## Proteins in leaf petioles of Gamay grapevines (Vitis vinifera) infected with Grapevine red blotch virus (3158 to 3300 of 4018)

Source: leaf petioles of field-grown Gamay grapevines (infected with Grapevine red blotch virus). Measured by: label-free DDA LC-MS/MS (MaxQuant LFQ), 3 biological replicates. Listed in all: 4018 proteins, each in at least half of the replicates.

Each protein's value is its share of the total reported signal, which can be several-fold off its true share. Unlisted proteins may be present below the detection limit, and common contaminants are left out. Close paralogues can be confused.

{"rank": 3158, "gene name": "VIT_01s0010g02180", "protein name": "Uncharacterized protein", "amount (ppm)": 9.9, "seen in": "3/3"}
{"rank": 3159, "gene name": "VIT_02s0033g00270", "protein name": "Isoflavone reductase-like", "amount (ppm)": 9.9, "seen in": "3/3"}
{"rank": 3160, "gene name": "Trxh5", "protein name": "Thioredoxin domain-containing protein", "amount (ppm)": 9.9, "seen in": "3/3"}
{"rank": 3161, "gene name": "VIT_06s0009g00410", "protein name": "Homeobox domain-containing protein", "amount (ppm)": 9.8, "seen in": "3/3"}
{"rank": 3162, "gene name": "VIT_15s0046g03700", "protein name": "RmlD-like substrate binding domain-containing protein", "amount (ppm)": 9.8, "seen in": "3/3"}
{"rank": 3163, "gene name": "VIT_15s0048g01200", "protein name": "Subtilisin-like protease SBT1.1", "amount (ppm)": 9.8, "seen in": "3/3"}
{"rank": 3164, "gene name": "MLO7", "protein name": "MLO-like protein", "amount (ppm)": 9.8, "seen in": "3/3"}
{"rank": 3165, "gene name": "VIT_05s0020g04130", "protein name": "NADP-dependent oxidoreductase domain-containing protein", "amount (ppm)": 9.8, "seen in": "3/3"}
{"rank": 3166, "gene name": "VIT_02s0025g02990", "protein name": "Mitochondrial import inner membrane translocase subunit", "amount (ppm)": 9.8, "seen in": "3/3"}
{"rank": 3167, "gene name": "VIT_08s0007g03160", "protein name": "signal-recognition-particle GTPase", "amount (ppm)": 9.8, "seen in": "3/3"}
{"rank": 3168, "gene name": "VIT_09s0054g00920", "protein name": "Protein FAM32A-like", "amount (ppm)": 9.8, "seen in": "3/3"}
{"rank": 3169, "gene name": "VIT_07s0031g00110", "protein name": "Uncharacterized protein", "amount (ppm)": 9.8, "seen in": "3/3"}
{"rank": 3170, "gene name": "VITISV_029324", "protein name": "NADP-dependent oxidoreductase domain-containing protein", "amount (ppm)": 9.8, "seen in": "3/3"}
{"rank": 3171, "gene name": "VIT_12s0055g01160", "protein name": "non-specific serine/threonine protein kinase", "amount (ppm)": 9.8, "seen in": "3/3"}
{"rank": 3172, "gene name": "VIT_08s0007g08280", "protein name": "Remorin C-terminal domain-containing protein", "amount (ppm)": 9.8, "seen in": "3/3"}
{"rank": 3173, "gene name": "VIT_02s0012g00140", "protein name": "t-SNARE coiled-coil homology domain-containing protein", "amount (ppm)": 9.8, "seen in": "3/3"}
{"rank": 3174, "gene name": "VIT_04s0043g00720", "protein name": "pyruvate dehydrogenase (acetyl-transferring)", "amount (ppm)": 9.8, "seen in": "3/3"}
{"rank": 3175, "gene name": "VIT_07s0005g00870", "protein name": "Protein EXORDIUM-like 2", "amount (ppm)": 9.8, "seen in": "3/3"}
{"rank": 3176, "gene name": "VITISV_006764", "protein name": "J domain-containing protein", "amount (ppm)": 9.7, "seen in": "3/3"}
{"rank": 3177, "gene name": "VIT_12s0035g02090", "protein name": "non-specific serine/threonine protein kinase", "amount (ppm)": 9.7, "seen in": "3/3"}
{"rank": 3178, "gene name": "VIT_12s0057g01290", "protein name": "GBF-interacting protein 1 N-terminal domain-containing protein", "amount (ppm)": 9.7, "seen in": "3/3"}
{"rank": 3179, "gene name": "VIT_17s0000g01150", "protein name": "J domain-containing protein", "amount (ppm)": 9.7, "seen in": "3/3"}
{"rank": 3180, "gene name": "VIT_17s0000g05350", "protein name": "Cupin type-1 domain-containing protein", "amount (ppm)": 9.7, "seen in": "3/3"}
{"rank": 3181, "gene name": "VIT_03s0017g01240", "protein name": "Uncharacterized protein", "amount (ppm)": 9.7, "seen in": "3/3"}
{"rank": 3182, "gene name": "VIT_14s0060g00060", "protein name": "RNA helicase", "amount (ppm)": 9.6, "seen in": "3/3"}
{"rank": 3183, "gene name": "VITISV_030551", "protein name": "NADP-dependent oxidoreductase domain-containing protein", "amount (ppm)": 9.6, "seen in": "3/3"}
{"rank": 3184, "gene name": "VIT_16s0098g00680", "protein name": "DNA mismatch repair proteins mutS family domain-containing protein", "amount (ppm)": 9.6, "seen in": "2/3"}
{"rank": 3185, "gene name": "VIT_17s0000g00210", "protein name": "C2 domain-containing protein", "amount (ppm)": 9.6, "seen in": "3/3"}
{"rank": 3186, "gene name": "VIT_04s0023g02630", "protein name": "D-2-hydroxyglutarate dehydrogenase", "amount (ppm)": 9.6, "seen in": "3/3"}
{"rank": 3187, "gene name": "VIT_08s0040g02910", "protein name": "Uncharacterized protein", "amount (ppm)": 9.6, "seen in": "3/3"}
{"rank": 3188, "gene name": "VIT_07s0005g00390", "protein name": "Beta-glucosidase 11", "amount (ppm)": 9.6, "seen in": "2/3"}
{"rank": 3189, "gene name": "VIT_16s0050g02420", "protein name": "TH1 domain-containing protein", "amount (ppm)": 9.5, "seen in": "3/3"}
{"rank": 3190, "gene name": "VITISV_017410", "protein name": "Vacuolar protein sorting-associated protein 2-like 3", "amount (ppm)": 9.5, "seen in": "3/3"}
{"rank": 3191, "gene name": "VIT_13s0067g03320", "protein name": "Uncharacterized protein", "amount (ppm)": 9.5, "seen in": "3/3"}
{"rank": 3192, "gene name": "VITISV_011678", "protein name": "MAPK kinase substrate protein", "amount (ppm)": 9.5, "seen in": "3/3"}
{"rank": 3193, "gene name": "VIT_16s0050g00710", "protein name": "DUF7733 domain-containing protein", "amount (ppm)": 9.5, "seen in": "3/3"}
{"rank": 3194, "gene name": "VIT_19s0014g02310", "protein name": "non-specific serine/threonine protein kinase", "amount (ppm)": 9.5, "seen in": "3/3"}
{"rank": 3195, "gene name": "VIT_06s0004g06350", "protein name": "PH domain-containing protein", "amount (ppm)": 9.5, "seen in": "2/3"}
{"rank": 3196, "gene name": "VIT_09s0002g02750", "protein name": "Vacuolar protein sorting-associated protein 32-like 2", "amount (ppm)": 9.4, "seen in": "3/3"}
{"rank": 3197, "gene name": "VIT_18s0001g12500", "protein name": "Chloroplast thylakoid membrane", "amount (ppm)": 9.4, "seen in": "2/3"}
{"rank": 3198, "gene name": "VIT_18s0001g07100", "protein name": "NAD(P)H-hydrate epimerase", "amount (ppm)": 9.4, "seen in": "3/3"}
{"rank": 3199, "gene name": "VIT_13s0106g00780", "protein name": "AB hydrolase-1 domain-containing protein", "amount (ppm)": 9.4, "seen in": "3/3"}
{"rank": 3200, "gene name": "VIT_16s0050g01110", "protein name": "Polygalacturonase", "amount (ppm)": 9.3, "seen in": "2/3"}
{"rank": 3201, "gene name": "VIT_07s0031g02750", "protein name": "CBS domain-containing protein CBSCBSPB3", "amount (ppm)": 9.3, "seen in": "3/3"}
{"rank": 3202, "gene name": "VIT_09s0070g00490", "protein name": "protein-serine/threonine phosphatase", "amount (ppm)": 9.3, "seen in": "3/3"}
{"rank": 3203, "gene name": "VIT_06s0004g06150", "protein name": "C2 domain-containing protein", "amount (ppm)": 9.3, "seen in": "3/3"}
{"rank": 3204, "gene name": "VIT_18s0001g07230", "protein name": "Protein CutA, chloroplastic", "amount (ppm)": 9.3, "seen in": "3/3"}
{"rank": 3205, "gene name": "VIT_04s0008g02250", "protein name": "3-ketoacyl-CoA synthase", "amount (ppm)": 9.3, "seen in": "3/3"}
{"rank": 3206, "gene name": "VIT_05s0077g00560", "protein name": "Carboxypeptidase", "amount (ppm)": 9.3, "seen in": "2/3"}
{"rank": 3207, "gene name": "VIT_06s0009g03810", "protein name": "Nuclear cap-binding protein subunit 1", "amount (ppm)": 9.3, "seen in": "2/3"}
{"rank": 3208, "gene name": "VIT_19s0015g01940", "protein name": "Uncharacterized protein", "amount (ppm)": 9.3, "seen in": "3/3"}
{"rank": 3209, "gene name": "VITISV_012561", "protein name": "Uncharacterized protein", "amount (ppm)": 9.3, "seen in": "3/3"}
{"rank": 3210, "gene name": "VIT_06s0061g00520", "protein name": "Carboxypeptidase", "amount (ppm)": 9.3, "seen in": "3/3"}
{"rank": 3211, "gene name": "VIT_03s0038g03050", "protein name": "F-box domain-containing protein", "amount (ppm)": 9.3, "seen in": "3/3"}
{"rank": 3212, "gene name": "VIT_04s0008g00810", "protein name": "Mitochondrial ATP synthase subunit G protein", "amount (ppm)": 9.3, "seen in": "3/3"}
{"rank": 3213, "gene name": "VIT_06s0004g07140", "protein name": "Mitochondrial import inner membrane translocase subunit TIM22-4", "amount (ppm)": 9.3, "seen in": "3/3"}
{"rank": 3214, "gene name": "VIT_00s0226g00170", "protein name": "Uncharacterized protein", "amount (ppm)": 9.3, "seen in": "3/3"}
{"rank": 3215, "gene name": "VIT_16s0022g00980", "protein name": "UMP-CMP kinase", "amount (ppm)": 9.2, "seen in": "3/3"}
{"rank": 3216, "gene name": "VIT_13s0019g04760", "protein name": "Glycosyltransferase", "amount (ppm)": 9.2, "seen in": "3/3"}
{"rank": 3217, "gene name": "VIT_05s0077g02310", "protein name": "Uncharacterized protein", "amount (ppm)": 9.2, "seen in": "3/3"}
{"rank": 3218, "gene name": "atp4", "protein name": "ATPase subunit 4", "amount (ppm)": 9.2, "seen in": "2/3"}
{"rank": 3219, "gene name": "VITISV_012725", "protein name": "RNA-polymerase II-associated protein 3-like C-terminal domain-containing protein", "amount (ppm)": 9.2, "seen in": "3/3"}
{"rank": 3220, "gene name": "VITISV_030028", "protein name": "MHD domain-containing protein", "amount (ppm)": 9.2, "seen in": "3/3"}
{"rank": 3221, "gene name": "VIT_09s0002g08090", "protein name": "Fe2OG dioxygenase domain-containing protein", "amount (ppm)": 9.2, "seen in": "3/3"}
{"rank": 3222, "gene name": "VITISV_035942", "protein name": "peptidylprolyl isomerase", "amount (ppm)": 9.2, "seen in": "3/3"}
{"rank": 3223, "gene name": "VIT_02s0012g01420", "protein name": "RRM domain-containing protein", "amount (ppm)": 9.2, "seen in": "3/3"}
{"rank": 3224, "gene name": "VIT_18s0001g12540", "protein name": "Maf-like protein", "amount (ppm)": 9.2, "seen in": "3/3"}
{"rank": 3225, "gene name": "VITISV_028074", "protein name": "Endoplasmin homolog", "amount (ppm)": 9.2, "seen in": "3/3"}
{"rank": 3226, "gene name": "VIT_16s0098g00540", "protein name": "TATA element modulatory factor 1 TATA binding domain-containing protein", "amount (ppm)": 9.1, "seen in": "3/3"}
{"rank": 3227, "gene name": "VIT_01s0010g00590", "protein name": "chlorophyll(ide) b reductase", "amount (ppm)": 9.1, "seen in": "3/3"}
{"rank": 3228, "gene name": "VIT_13s0067g03000", "protein name": "beta-galactosidase", "amount (ppm)": 9.1, "seen in": "3/3"}
{"rank": 3229, "gene name": "VITISV_001725", "protein name": "Patatin", "amount (ppm)": 9.1, "seen in": "3/3"}
{"rank": 3230, "gene name": "VIT_06s0061g00480", "protein name": "alpha-L-fucosidase", "amount (ppm)": 9.1, "seen in": "3/3"}
{"rank": 3231, "gene name": "VIT_00s1364g00010", "protein name": "Isochorismatase-like domain-containing protein", "amount (ppm)": 9.1, "seen in": "3/3"}
{"rank": 3232, "gene name": "VIT_07s0031g03210", "protein name": "non-specific serine/threonine protein kinase", "amount (ppm)": 9.1, "seen in": "3/3"}
{"rank": 3233, "gene name": "VIT_07s0031g01960", "protein name": "PCI domain-containing protein", "amount (ppm)": 9.1, "seen in": "3/3"}
{"rank": 3234, "gene name": "VIT_11s0016g02830", "protein name": "Glutathione hydrolase", "amount (ppm)": 9.1, "seen in": "3/3"}
{"rank": 3235, "gene name": "VIT_00s0207g00270", "protein name": "Thioredoxin-like protein HCF164, chloroplastic", "amount (ppm)": 9.1, "seen in": "3/3"}
{"rank": 3236, "gene name": "VIT_05s0020g00020", "protein name": "Signal recognition particle 19 kDa protein", "amount (ppm)": 9.1, "seen in": "3/3"}
{"rank": 3237, "gene name": "VIT_01s0127g00450", "protein name": "NIF system FeS cluster assembly NifU N-terminal domain-containing protein", "amount (ppm)": 9.1, "seen in": "2/3"}
{"rank": 3238, "gene name": "VIT_05s0094g00120", "protein name": "DNA-directed RNA polymerases II, IV and V subunit 8B", "amount (ppm)": 9.1, "seen in": "3/3"}
{"rank": 3239, "gene name": "VIT_13s0019g04120", "protein name": "Rhomboid-like protein 19", "amount (ppm)": 9, "seen in": "3/3"}
{"rank": 3240, "gene name": "VIT_14s0128g00250", "protein name": "Core Histone H2A/H2B/H3 domain-containing protein", "amount (ppm)": 9, "seen in": "3/3"}
{"rank": 3241, "gene name": "VIT_13s0073g00610", "protein name": "ubiquitinyl hydrolase 1", "amount (ppm)": 9, "seen in": "3/3"}
{"rank": 3242, "gene name": "VITISV_033269", "protein name": "Uncharacterized protein", "amount (ppm)": 9, "seen in": "3/3"}
{"rank": 3243, "gene name": "VITISV_026274", "protein name": "Beta-glucuronosyltransferase GlcAT14B", "amount (ppm)": 9, "seen in": "3/3"}
{"rank": 3244, "gene name": "VIT_18s0001g13430", "protein name": "Coatomer subunit alpha", "amount (ppm)": 9, "seen in": "3/3"}
{"rank": 3245, "gene name": "VITISV_009065", "protein name": "procollagen-proline 4-dioxygenase", "amount (ppm)": 9, "seen in": "3/3"}
{"rank": 3246, "gene name": "VIT_18s0001g09080", "protein name": "Small VCP/p97-interacting protein", "amount (ppm)": 9, "seen in": "3/3"}
{"rank": 3247, "gene name": "VIT_16s0039g00200", "protein name": "Cytochrome b-c1 complex subunit 8", "amount (ppm)": 8.9, "seen in": "3/3"}
{"rank": 3248, "gene name": "VIT_08s0007g04400", "protein name": "RNA helicase", "amount (ppm)": 8.9, "seen in": "3/3"}
{"rank": 3249, "gene name": "VIT_03s0038g00010", "protein name": "DEAD-box ATP-dependent RNA helicase 21", "amount (ppm)": 8.9, "seen in": "3/3"}
{"rank": 3250, "gene name": "VIT_05s0062g00820", "protein name": "dCTP pyrophosphatase 1", "amount (ppm)": 8.9, "seen in": "3/3"}
{"rank": 3251, "gene name": "UFGT", "protein name": "Anthocyanidin 3-O-glucosyltransferase UFGT", "amount (ppm)": 8.9, "seen in": "3/3"}
{"rank": 3252, "gene name": "VIT_17s0053g00320", "protein name": "RING-type E3 ubiquitin transferase", "amount (ppm)": 8.9, "seen in": "3/3"}
{"rank": 3253, "gene name": "VIT_17s0000g04000", "protein name": "Actin-related protein 4A", "amount (ppm)": 8.9, "seen in": "3/3"}
{"rank": 3254, "gene name": "VIT_14s0060g02220", "protein name": "F-actin-capping protein subunit alpha", "amount (ppm)": 8.9, "seen in": "3/3"}
{"rank": 3255, "gene name": "VIT_10s0116g01810", "protein name": "Senescence regulator", "amount (ppm)": 8.9, "seen in": "3/3"}
{"rank": 3256, "gene name": "VIT_13s0067g01290", "protein name": "Clathrin heavy chain", "amount (ppm)": 8.9, "seen in": "3/3"}
{"rank": 3257, "gene name": "VIT_03s0063g00680", "protein name": "Peptidase M16C associated domain-containing protein", "amount (ppm)": 8.8, "seen in": "2/3"}
{"rank": 3258, "gene name": "VIT_19s0090g00910", "protein name": "Pyridoxal phosphate homeostasis protein", "amount (ppm)": 8.8, "seen in": "3/3"}
{"rank": 3259, "gene name": "VIT_08s0040g02360", "protein name": "DUF4005 domain-containing protein", "amount (ppm)": 8.8, "seen in": "3/3"}
{"rank": 3260, "gene name": "VIT_06s0004g02120", "protein name": "Dicarboxylate transporter 1, chloroplastic", "amount (ppm)": 8.8, "seen in": "3/3"}
{"rank": 3261, "gene name": "VIT_12s0057g01080", "protein name": "Nitrile-specifier protein 5", "amount (ppm)": 8.8, "seen in": "3/3"}
{"rank": 3262, "gene name": "VIT_05s0094g01130", "protein name": "Enoyl reductase (ER) domain-containing protein", "amount (ppm)": 8.8, "seen in": "2/3"}
{"rank": 3263, "gene name": "VIT_09s0002g02340", "protein name": "Glyoxylate/succinic semialdehyde reductase 2, chloroplastic", "amount (ppm)": 8.8, "seen in": "3/3"}
{"rank": 3264, "gene name": "VIT_14s0030g01650", "protein name": "Myelin-associated oligodendrocyte basic protein", "amount (ppm)": 8.8, "seen in": "3/3"}
{"rank": 3265, "gene name": "VIT_09s0018g01710", "protein name": "RRM domain-containing protein", "amount (ppm)": 8.8, "seen in": "3/3"}
{"rank": 3266, "gene name": "VIT_11s0016g05480", "protein name": "ENTH domain-containing protein", "amount (ppm)": 8.7, "seen in": "3/3"}
{"rank": 3267, "gene name": "VIT_19s0015g01210", "protein name": "K Homology domain-containing protein", "amount (ppm)": 8.7, "seen in": "3/3"}
{"rank": 3268, "gene name": "VIT_08s0007g02870", "protein name": "mRNA-decapping enzyme-like protein", "amount (ppm)": 8.7, "seen in": "3/3"}
{"rank": 3269, "gene name": "VIT_00s0187g00380", "protein name": "Phosphatidate cytidylyltransferase", "amount (ppm)": 8.7, "seen in": "3/3"}
{"rank": 3270, "gene name": "VITISV_019563", "protein name": "Uncharacterized protein", "amount (ppm)": 8.7, "seen in": "3/3"}
{"rank": 3271, "gene name": "VITISV_013928", "protein name": "Thioredoxin domain-containing protein", "amount (ppm)": 8.7, "seen in": "3/3"}
{"rank": 3272, "gene name": "VIT_18s0001g08630", "protein name": "DUF3054 domain-containing protein", "amount (ppm)": 8.7, "seen in": "3/3"}
{"rank": 3273, "gene name": "VIT_00s0187g00360", "protein name": "Phytocyanin domain-containing protein", "amount (ppm)": 8.7, "seen in": "3/3"}
{"rank": 3274, "gene name": "VIT_02s0234g00080", "protein name": "Enoyl-CoA hydratase 2, mitochondrial", "amount (ppm)": 8.7, "seen in": "3/3"}
{"rank": 3275, "gene name": "VIT_13s0019g03280", "protein name": "LIM zinc-binding domain-containing protein", "amount (ppm)": 8.6, "seen in": "3/3"}
{"rank": 3276, "gene name": "VIT_00s0389g00040", "protein name": "Cytochrome P450 CYP72A219", "amount (ppm)": 8.6, "seen in": "3/3"}
{"rank": 3277, "gene name": "VIT_09s0002g06390", "protein name": "Peptide deformylase", "amount (ppm)": 8.6, "seen in": "3/3"}
{"rank": 3278, "gene name": "VIT_17s0000g04690", "protein name": "DNA-directed RNA polymerase", "amount (ppm)": 8.6, "seen in": "3/3"}
{"rank": 3279, "gene name": "VIT_12s0028g01360", "protein name": "Uncharacterized protein", "amount (ppm)": 8.6, "seen in": "3/3"}
{"rank": 3280, "gene name": "VITISV_033963", "protein name": "Abscisic acid receptor PYR1-like", "amount (ppm)": 8.6, "seen in": "3/3"}
{"rank": 3281, "gene name": "VIT_06s0004g02400", "protein name": "Protein RETICULATA-related 4, chloroplastic", "amount (ppm)": 8.6, "seen in": "3/3"}
{"rank": 3282, "gene name": "VITISV_011421", "protein name": "Protein-ribulosamine 3-kinase, chloroplastic", "amount (ppm)": 8.6, "seen in": "3/3"}
{"rank": 3283, "gene name": "VITISV_007322", "protein name": "Uncharacterized protein", "amount (ppm)": 8.6, "seen in": "3/3"}
{"rank": 3284, "gene name": "VIT_12s0028g01820", "protein name": "Aspartate aminotransferase", "amount (ppm)": 8.5, "seen in": "3/3"}
{"rank": 3285, "gene name": "VIT_19s0014g01020", "protein name": "Protein transport protein Sec61 subunit alpha", "amount (ppm)": 8.5, "seen in": "3/3"}
{"rank": 3286, "gene name": "VITISV_041068", "protein name": "ABC transporter domain-containing protein", "amount (ppm)": 8.5, "seen in": "3/3"}
{"rank": 3287, "gene name": "VIT_08s0007g05060", "protein name": "ABC transporter B family member 1", "amount (ppm)": 8.5, "seen in": "3/3"}
{"rank": 3288, "gene name": "VIT_07s0141g00260", "protein name": "Protein OSB2, chloroplastic", "amount (ppm)": 8.5, "seen in": "3/3"}
{"rank": 3289, "gene name": "VITISV_006709", "protein name": "Retrovirus-related Pol polyprotein from transposon TNT 1-94-like beta-barrel domain-containing protein", "amount (ppm)": 8.5, "seen in": "2/3"}
{"rank": 3290, "gene name": "VIT_04s0008g03750", "protein name": "Eukaryotic translation initiation factor 3 subunit L", "amount (ppm)": 8.5, "seen in": "3/3"}
{"rank": 3291, "gene name": "VIT_00s0965g00010", "protein name": "Magnesium-chelatase subunit ChlD, chloroplastic", "amount (ppm)": 8.5, "seen in": "2/3"}
{"rank": 3292, "gene name": "VIT_15s0021g01720", "protein name": "Uncharacterized protein", "amount (ppm)": 8.5, "seen in": "3/3"}
{"rank": 3293, "gene name": "VITISV_021603", "protein name": "Sugar phosphate transporter domain-containing protein", "amount (ppm)": 8.5, "seen in": "3/3"}
{"rank": 3294, "gene name": "VIT_18s0001g02250", "protein name": "Ras-related protein Rab7", "amount (ppm)": 8.5, "seen in": "3/3"}
{"rank": 3295, "gene name": "VIT_15s0021g01690", "protein name": "Uncharacterized protein", "amount (ppm)": 8.5, "seen in": "3/3"}
{"rank": 3296, "gene name": "VITISV_000776", "protein name": "DNA-directed RNA polymerases II, IV and V subunit 6A", "amount (ppm)": 8.5, "seen in": "2/3"}
{"rank": 3297, "gene name": "VITISV_008657", "protein name": "Uncharacterized protein", "amount (ppm)": 8.5, "seen in": "3/3"}
{"rank": 3298, "gene name": "VITISV_009566", "protein name": "Uncharacterized protein", "amount (ppm)": 8.5, "seen in": "3/3"}
{"rank": 3299, "gene name": "VIT_03s0180g00020", "protein name": "Phosphatidylinositol 3,4,5-trisphosphate 3-phosphatase and protein-tyrosine-phosphatase PTEN2A", "amount (ppm)": 8.5, "seen in": "3/3"}
{"rank": 3300, "gene name": "VITISV_044143", "protein name": "ENTH domain-containing protein", "amount (ppm)": 8.4, "seen in": "3/3"}